Protein abundance changes after Greatwall depletion in Xenopus laevis oocytes four hours after germinal vesicle breakdown

Greatwall was degraded in frog oocytes by injecting TRIM21 mRNA with an anti-Greatwall antibody, and controls received an anti-GST antibody. Oocytes then matured in progesterone and were collected four hours after germinal vesicle breakdown. Loss of Greatwall leaves PP2A-B55 overactive and blocks progression through meiosis I. Protein amounts were measured without labels on peptides left over after phosphopeptide enrichment.

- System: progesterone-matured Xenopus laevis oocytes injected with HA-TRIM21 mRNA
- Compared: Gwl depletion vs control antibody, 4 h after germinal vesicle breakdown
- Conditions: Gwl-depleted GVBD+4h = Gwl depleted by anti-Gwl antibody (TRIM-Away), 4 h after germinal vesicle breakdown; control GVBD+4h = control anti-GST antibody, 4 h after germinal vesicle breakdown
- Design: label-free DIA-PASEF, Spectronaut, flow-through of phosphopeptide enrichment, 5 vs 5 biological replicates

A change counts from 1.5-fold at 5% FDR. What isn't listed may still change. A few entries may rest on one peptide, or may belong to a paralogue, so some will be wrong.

Of 5128 proteins tested, 2 were higher and 4 lower in “Gwl-depleted GVBD+4h” than in “control GVBD+4h”.

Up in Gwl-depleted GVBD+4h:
Uncharacterized protein LOC100037140 isoform X8 (lmo7.S) [A0A8J0UHJ6]: 2.4-fold, 5/5 agree, q=0.002; LIM domain 7 protein L homeolog isoform X18 (lmo7.L) [A0A8J0U370]: 2.4-fold, 5/5 agree, q=0.002.

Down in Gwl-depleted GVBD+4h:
Hamartin isoform X5 (tsc1.S) [A0A1L8F1A4]: 2.7-fold, 5/5 agree, q=0.002; Ubiquitin carboxyl-terminal hydrolase (XELAEV_18023800mg) [A0A974D4S7]: 2.4-fold, 5/5 agree, q=0.002; Tuberin isoform X5 (tsc2.L) [A0A1L8EYJ5]: 2-fold, 5/5 agree, q=0.04; calcium/calmodulin-dependent protein kinase (camk2g.L) [A0A8J0T192]: 1.6-fold, 5/5 agree, q=0.01.

Protein levels are almost unchanged overall. The tuberous sclerosis complex subunits hamartin and tuberin both fall, while LIM domain 7 rises by about 2.4-fold.